Title: N-acetylneuraminate synthase (NANS) in Callithrix jacchus [U3CL74]

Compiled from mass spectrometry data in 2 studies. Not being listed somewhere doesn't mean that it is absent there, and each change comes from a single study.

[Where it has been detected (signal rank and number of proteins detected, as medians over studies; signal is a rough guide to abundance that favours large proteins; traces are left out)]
- testis — no. 1300 of 2500 (1 study)
- testicular peritubular cells — no. 1300 of 2200 (1 study)

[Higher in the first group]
- bleomycin (25 µg/ml, 24 h, analysed after 10 days) vs DMSO vehicle [immortalized marmoset testicular peritubular cells (iMKTPC) in culture]: 1.7× (n=4)